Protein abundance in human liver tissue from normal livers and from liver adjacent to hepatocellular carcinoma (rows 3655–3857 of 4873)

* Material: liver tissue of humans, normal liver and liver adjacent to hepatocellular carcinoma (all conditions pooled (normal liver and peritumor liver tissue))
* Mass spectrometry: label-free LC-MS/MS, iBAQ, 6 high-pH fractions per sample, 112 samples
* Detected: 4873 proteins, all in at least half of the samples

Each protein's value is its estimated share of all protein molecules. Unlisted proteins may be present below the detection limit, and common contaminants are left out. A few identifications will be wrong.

| rank | gene name | protein name | share (ppm) |
| --- | --- | --- | --- |
| 3655 | PIK3R1 | Phosphatidylinositol 3-kinase regulatory subunit alpha | 2.7 |
| 3656 | SWAP70 | Switch-associated protein 70 | 2.7 |
| 3657 | LIN7A | Protein lin-7 homolog A | 2.7 |
| 3658 | PALS2 | Protein PALS2 | 2.7 |
| 3659 | TAOK3 | Serine/threonine-protein kinase TAO3 | 2.7 |
| 3660 | BPNT2 | Golgi-resident adenosine 3',5'-bisphosphate 3'-phosphatase | 2.7 |
| 3661 | TRAPPC2B/TRAPPC2 | Trafficking protein particle complex subunit 2B | 2.7 |
| 3662 | NMT2 | Glycylpeptide N-tetradecanoyltransferase 2 | 2.7 |
| 3663 | PPP1R21 | Protein phosphatase 1 regulatory subunit 21 | 2.7 |
| 3664 | BRIX1 | Ribosome biogenesis protein BRX1 homolog | 2.7 |
| 3665 | ALOX5 | Polyunsaturated fatty acid 5-lipoxygenase | 2.7 |
| 3666 | GPAA1 | GPI-anchor transamidase component GPAA1 | 2.7 |
| 3667 | CRADD | Death domain-containing protein CRADD | 2.7 |
| 3668 | RNF114 | E3 ubiquitin-protein ligase RNF114 | 2.7 |
| 3669 | SRSF4 | Serine/arginine-rich splicing factor 4 | 2.7 |
| 3670 | PABPC4 | Polyadenylate-binding protein 4 | 2.7 |
| 3671 | WWOX | WW domain-containing oxidoreductase | 2.7 |
| 3672 | SLC5A6 | Sodium-dependent multivitamin transporter | 2.7 |
| 3673 | ITGA6 | Integrin alpha-6 | 2.7 |
| 3674 | IQSEC1 | IQ motif and SEC7 domain-containing protein 1 | 2.6 |
| 3675 | CCDC127 | Coiled-coil domain-containing protein 127 | 2.6 |
| 3676 | NFKB1 | Nuclear factor NF-kappa-B p105 subunit | 2.6 |
| 3677 | WDR45B | WD repeat domain phosphoinositide-interacting protein 3 | 2.6 |
| 3678 | FBXO22 | F-box only protein 22 | 2.6 |
| 3679 | LARP4 | La-related protein 4 | 2.6 |
| 3680 | RAB20 | Ras-related protein Rab-20 | 2.6 |
| 3681 | PRPF4 | U4/U6 small nuclear ribonucleoprotein Prp4 | 2.6 |
| 3682 | PES1 | Pescadillo homolog | 2.6 |
| 3683 | FEN1 | Flap endonuclease 1 | 2.6 |
| 3684 | FDX2 | Ferredoxin-2, mitochondrial | 2.6 |
| 3685 | RABEP1 | Rab GTPase-binding effector protein 1 | 2.6 |
| 3686 | SLC30A10 | Calcium/manganese antiporter SLC30A10 | 2.6 |
| 3687 | UBXN6 | UBX domain-containing protein 6 | 2.6 |
| 3688 | PLEKHO2 | Pleckstrin homology domain-containing family O member 2 | 2.6 |
| 3689 | CHTOP | Chromatin target of PRMT1 protein | 2.6 |
| 3690 | GPR180 | Integral membrane protein GPR180 | 2.6 |
| 3691 | GLMP | Glycosylated lysosomal membrane protein | 2.6 |
| 3692 | NOC2L | Nucleolar complex protein 2 homolog | 2.6 |
| 3693 | LPIN2 | Phosphatidate phosphatase LPIN2 | 2.6 |
| 3694 | PRPH | Peripherin | 2.6 |
| 3695 | ZFR | Zinc finger RNA-binding protein | 2.6 |
| 3696 | DCTD | Deoxycytidylate deaminase | 2.6 |
| 3697 | TREX1 | Three-prime repair exonuclease 1 | 2.6 |
| 3698 | SUPT5H | Transcription elongation factor SPT5 | 2.6 |
| 3699 | MRPL13 | Large ribosomal subunit protein uL13m | 2.5 |
| 3700 | CTPS2 | CTP synthase 2 | 2.5 |
| 3701 | ASCC1 | Activating signal cointegrator 1 complex subunit 1 | 2.5 |
| 3702 | FMR1 | Fragile X messenger ribonucleoprotein 1 | 2.5 |
| 3703 | OGA | Protein O-GlcNAcase | 2.5 |
| 3704 | ITPRID2 | Protein ITPRID2 | 2.5 |
| 3705 | CSRP2 | Cysteine and glycine-rich protein 2 | 2.5 |
| 3706 | RARRES2 | Retinoic acid receptor responder protein 2 | 2.5 |
| 3707 | PLXNB1 | Plexin-B1 | 2.5 |
| 3708 | VSIG4 | V-set and immunoglobulin domain-containing protein 4 | 2.5 |
| 3709 | UBAC2 | Ubiquitin-associated domain-containing protein 2 | 2.5 |
| 3710 | TRAPPC6B | Trafficking protein particle complex subunit 6B | 2.5 |
| 3711 | MAN2B2 | Epididymis-specific alpha-mannosidase | 2.5 |
| 3712 | BTF3 | Transcription factor BTF3 | 2.5 |
| 3713 | PIK3R4 | Phosphoinositide 3-kinase regulatory subunit 4 | 2.5 |
| 3714 | MRPL44 | Large ribosomal subunit protein mL44 | 2.5 |
| 3715 | MRGPRF | Mas-related G-protein coupled receptor member F | 2.5 |
| 3716 | SORL1 | Sortilin-related receptor | 2.5 |
| 3717 | PDPR | Pyruvate dehydrogenase phosphatase regulatory subunit, mitochondrial | 2.5 |
| 3718 | DHRS11 | Dehydrogenase/reductase SDR family member 11 | 2.5 |
| 3719 | STAG2 | Cohesin subunit SA-2 | 2.5 |
| 3720 | TXNDC11 | Thioredoxin domain-containing protein 11 | 2.5 |
| 3721 | CHD4 | Chromodomain-helicase-DNA-binding protein 4 | 2.5 |
| 3722 | FAM185A | Protein FAM185A | 2.5 |
| 3723 | FBXO6 | F-box only protein 6 | 2.5 |
| 3724 | KIAA0319L | Dyslexia-associated protein KIAA0319-like protein | 2.5 |
| 3725 | ARHGAP35 | Rho GTPase-activating protein 35 | 2.5 |
| 3726 | REXO2 | Oligoribonuclease, mitochondrial | 2.5 |
| 3727 | INHBC | Inhibin beta C chain | 2.5 |
| 3728 | FAM107B | Protein FAM107B | 2.5 |
| 3729 | SLC12A7 | Solute carrier family 12 member 7 | 2.4 |
| 3730 | TRIM14 | Tripartite motif-containing protein 14 | 2.4 |
| 3731 | HECTD3 | E3 ubiquitin-protein ligase HECTD3 | 2.4 |
| 3732 | PIP4K2B | Phosphatidylinositol 5-phosphate 4-kinase type-2 beta | 2.4 |
| 3733 | DHRS13 | Dehydrogenase/reductase SDR family member 13 | 2.4 |
| 3734 | FTSJ3 | pre-rRNA 2'-O-ribose RNA methyltransferase FTSJ3 | 2.4 |
| 3735 | SMAP | Small acidic protein | 2.4 |
| 3736 | EDEM3 | ER degradation-enhancing alpha-mannosidase-like protein 3 | 2.4 |
| 3737 | NTPCR | Cancer-related nucleoside-triphosphatase | 2.4 |
| 3738 | CPTP | Ceramide-1-phosphate transfer protein | 2.4 |
| 3739 | PXDN | Peroxidasin homolog | 2.4 |
| 3740 | NIBAN1 | Protein Niban 1 | 2.4 |
| 3741 | WDR44 | WD repeat-containing protein 44 | 2.4 |
| 3742 | SMAD2 | Mothers against decapentaplegic homolog 2 | 2.4 |
| 3743 | CHCHD6 | MICOS complex subunit MIC25 | 2.4 |
| 3744 | SIGLEC7 | Sialic acid-binding Ig-like lectin 7 | 2.4 |
| 3745 | BNIP3 | BCL2/adenovirus E1B 19 kDa protein-interacting protein 3 | 2.4 |
| 3746 | DOCK2 | Dedicator of cytokinesis protein 2 | 2.4 |
| 3747 | POFUT2 | GDP-fucose protein O-fucosyltransferase 2 | 2.4 |
| 3748 | KIAA1217 | Sickle tail protein homolog | 2.4 |
| 3749 | SLC16A7 | Monocarboxylate transporter 2 | 2.4 |
| 3750 | RETREG2 | Reticulophagy regulator 2 | 2.4 |
| 3751 | NAT1 | Arylamine N-acetyltransferase 1 | 2.4 |
| 3752 | GIT2 | ARF GTPase-activating protein GIT2 | 2.4 |
| 3753 | PDS5B | Sister chromatid cohesion protein PDS5 homolog B | 2.4 |
| 3754 | TES | Testin | 2.3 |
| 3755 | PHLDB2 | Pleckstrin homology-like domain family B member 2 | 2.3 |
| 3756 | PHF5A | PHD finger-like domain-containing protein 5A | 2.3 |
| 3757 | PIN1 | Peptidyl-prolyl cis-trans isomerase NIMA-interacting 1 | 2.3 |
| 3758 | CAMK2G | Calcium/calmodulin-dependent protein kinase type II subunit gamma | 2.3 |
| 3759 | PALLD | Palladin | 2.3 |
| 3760 | APOBEC3C | DNA dC->dU-editing enzyme APOBEC-3C | 2.3 |
| 3761 | STAM | Signal transducing adapter molecule 1 | 2.3 |
| 3762 | SH2D4A | SH2 domain-containing protein 4A | 2.3 |
| 3763 | ZBTB20 | Zinc finger and BTB domain-containing protein 20 | 2.3 |
| 3764 | VPS13A | Intermembrane lipid transfer protein VPS13A | 2.3 |
| 3765 | PPP3R1 | Calcineurin subunit B type 1 | 2.3 |
| 3766 | SLC4A4 | Electrogenic sodium bicarbonate cotransporter 1 | 2.3 |
| 3767 | HSDL1 | Inactive hydroxysteroid dehydrogenase-like protein 1 | 2.3 |
| 3768 | IFI16 | Gamma-interferon-inducible protein 16 | 2.3 |
| 3769 | OIT3 | Oncoprotein-induced transcript 3 protein | 2.3 |
| 3770 | SLC38A10 | Solute carrier family 38 member 10 | 2.3 |
| 3771 | RAB2B | Ras-related protein Rab-2B | 2.3 |
| 3772 | NSUN2 | RNA cytosine C(5)-methyltransferase NSUN2 | 2.3 |
| 3773 | OSBPL11 | Oxysterol-binding protein-related protein 11 | 2.3 |
| 3774 | IRF3 | Interferon regulatory factor 3 | 2.3 |
| 3775 | VPS13C | Intermembrane lipid transfer protein VPS13C | 2.3 |
| 3776 | CLN5 | Bis(monoacylglycero)phosphate synthase CLN5 | 2.3 |
| 3777 | NOP2 | 28S rRNA (cytosine(4447)-C(5))-methyltransferase | 2.3 |
| 3778 | CD99L2 | CD99 antigen-like protein 2 | 2.3 |
| 3779 | DCAF7 | DDB1- and CUL4-associated factor 7 | 2.3 |
| 3780 | NMNAT1 | Nicotinamide/nicotinic acid mononucleotide adenylyltransferase 1 | 2.3 |
| 3781 | TOR2A | Torsin-2A | 2.3 |
| 3782 | ARL6IP6 | ADP-ribosylation factor-like protein 6-interacting protein 6 | 2.3 |
| 3783 | GNL1 | Guanine nucleotide-binding protein-like 1 | 2.3 |
| 3784 | TMEM179B | Transmembrane protein 179B | 2.3 |
| 3785 | APBB1IP | Amyloid beta A4 precursor protein-binding family B member 1-interacting protein | 2.3 |
| 3786 | DMXL1 | DmX-like protein 1 | 2.3 |
| 3787 | SULT1A4/SULT1A3 | Sulfotransferase 1A4 | 2.3 |
| 3788 | MYOF | Myoferlin | 2.3 |
| 3789 | MARS2 | Methionine--tRNA ligase, mitochondrial | 2.3 |
| 3790 | FBXO38 | F-box only protein 38 | 2.3 |
| 3791 | CIAO3 | Cytosolic iron-sulfur assembly component 3 | 2.3 |
| 3792 | BPI | Bactericidal permeability-increasing protein | 2.2 |
| 3793 | APBA1 | Amyloid-beta A4 precursor protein-binding family A member 1 | 2.2 |
| 3794 | HSD11B2 | 11-beta-hydroxysteroid dehydrogenase type 2 | 2.2 |
| 3795 | ARHGEF7 | Rho guanine nucleotide exchange factor 7 | 2.2 |
| 3796 | SPRYD7 | SPRY domain-containing protein 7 | 2.2 |
| 3797 | FAM177A1 | Protein FAM177A1 | 2.2 |
| 3798 | WDR91 | WD repeat-containing protein 91 | 2.2 |
| 3799 | EDC4 | Enhancer of mRNA-decapping protein 4 | 2.2 |
| 3800 | CD55 | Complement decay-accelerating factor | 2.2 |
| 3801 | ASF1A | Histone chaperone ASF1A | 2.2 |
| 3802 | NEXN | Nexilin | 2.2 |
| 3803 | PIP4K2C | Phosphatidylinositol 5-phosphate 4-kinase type-2 gamma | 2.2 |
| 3804 | PTBP3 | Polypyrimidine tract-binding protein 3 | 2.2 |
| 3805 | SAP18 | Histone deacetylase complex subunit SAP18 | 2.2 |
| 3806 | LPXN | Leupaxin | 2.2 |
| 3807 | RPS6KA1 | Ribosomal protein S6 kinase alpha-1 | 2.2 |
| 3808 | SMAP1 | Stromal membrane-associated protein 1 | 2.2 |
| 3809 | CFP | Properdin | 2.2 |
| 3810 | ATRN | Attractin | 2.2 |
| 3811 | FMOD | Fibromodulin | 2.2 |
| 3812 | RNF126 | E3 ubiquitin-protein ligase RNF126 | 2.2 |
| 3813 | TIMM8B | Mitochondrial import inner membrane translocase subunit Tim8 B | 2.2 |
| 3814 | SIGLEC9 | Sialic acid-binding Ig-like lectin 9 | 2.2 |
| 3815 | OGFOD3 | 2-oxoglutarate and iron-dependent oxygenase domain-containing protein 3 | 2.2 |
| 3816 | VAMP4 | Vesicle-associated membrane protein 4 | 2.2 |
| 3817 | STX16 | Syntaxin-16 | 2.2 |
| 3818 | STAMBP | STAM-binding protein | 2.1 |
| 3819 | FAM98C | Protein FAM98C | 2.1 |
| 3820 | MMS19 | MMS19 nucleotide excision repair protein homolog | 2.1 |
| 3821 | CLCN7 | H(+)/Cl(-) exchange transporter 7 | 2.1 |
| 3822 | AP1S2 | AP-1 complex subunit sigma-2 | 2.1 |
| 3823 | MAN1A2 | Mannosyl-oligosaccharide 1,2-alpha-mannosidase IB | 2.1 |
| 3824 | CD4 | T-cell surface glycoprotein CD4 | 2.1 |
| 3825 | PPIC | Peptidyl-prolyl cis-trans isomerase C | 2.1 |
| 3826 | WASHC3 | WASH complex subunit 3 | 2.1 |
| 3827 | CDA | Cytidine deaminase | 2.1 |
| 3828 | FAM91A1 | Protein FAM91A1 | 2.1 |
| 3829 | GORASP1 | Golgi reassembly-stacking protein 1 | 2.1 |
| 3830 | ARVCF | Splicing regulator ARVCF | 2.1 |
| 3831 | HECTD1 | E3 ubiquitin-protein ligase HECTD1 | 2.1 |
| 3832 | TOP2B | DNA topoisomerase 2-beta | 2.1 |
| 3833 | MRPS25 | Small ribosomal subunit protein mS25 | 2.1 |
| 3834 | SERPINB6 | Serpin B6 | 2.1 |
| 3835 | SEC22A | Vesicle-trafficking protein SEC22a | 2.1 |
| 3836 | CSTF1 | Cleavage stimulation factor subunit 1 | 2.1 |
| 3837 | WDR45 | WD repeat domain phosphoinositide-interacting protein 4 | 2.1 |
| 3838 | CMA1 | Chymase | 2.1 |
| 3839 | OSGEPL1 | tRNA N6-adenosine threonylcarbamoyltransferase, mitochondrial | 2.1 |
| 3840 | CTCF | Transcriptional repressor CTCF | 2.1 |
| 3841 | NCKAP1L | Nck-associated protein 1-like | 2.1 |
| 3842 | GTPBP4 | GTP-binding protein 4 | 2.1 |
| 3843 | CAMK1D | Calcium/calmodulin-dependent protein kinase type 1D | 2.1 |
| 3844 | ABCD4 | Lysosomal cobalamin transporter ABCD4 | 2.1 |
| 3845 | PIGV | GPI alpha-1,6-mannosyltransferase 2 | 2.1 |
| 3846 | BCLAF1 | Bcl-2-associated transcription factor 1 | 2.1 |
| 3847 | GIMAP8 | GTPase IMAP family member 8 | 2.1 |
| 3848 | SLC30A9 | Proton-coupled zinc antiporter SLC30A9, mitochondrial | 2.1 |
| 3849 | PPP6R3 | Serine/threonine-protein phosphatase 6 regulatory subunit 3 | 2.1 |
| 3850 | WAS | Actin nucleation-promoting factor WAS | 2.1 |
| 3851 | NPNT | Nephronectin | 2.1 |
| 3852 | GRB14 | Growth factor receptor-bound protein 14 | 2.1 |
| 3853 | LYVE1 | Lymphatic vessel endothelial hyaluronic acid receptor 1 | 2.1 |
| 3854 | TBC1D5 | TBC1 domain family member 5 | 2 |
| 3855 | YME1L1 | ATP-dependent zinc metalloprotease YME1L1 | 2 |
| 3856 | COPG2 | Coatomer subunit gamma-2 | 2 |
| 3857 | EVL | Ena/VASP-like protein | 2 |